PA3895 (Probable transcriptional regulator) in Pseudomonas aeruginosa [Q9HXB8]

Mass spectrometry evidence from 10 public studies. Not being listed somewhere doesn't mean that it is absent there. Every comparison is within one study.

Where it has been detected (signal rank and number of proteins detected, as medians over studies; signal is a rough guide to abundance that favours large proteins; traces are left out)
  cultured cells (Pseudomonas aeruginosa with Pseudomonas phage WCHPA-P1)	rank 850 of 3400 (1 study)
  cultured cells (Pseudomonas aeruginosa with Pseudomonas phage phiKZ)	rank 1600 of 3000 (2 studies, 1300 to 1900)
  cultured cells	rank 1700 of 3300 (7 studies, 870 to 2600)

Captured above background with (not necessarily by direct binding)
  heme probe IW39 vs DMSO, cells grown in minimal medium — probe-labelled, biotin-enriched proteins from Pseudomonas aeruginosa PAO1 cells — 2.2× (n=4)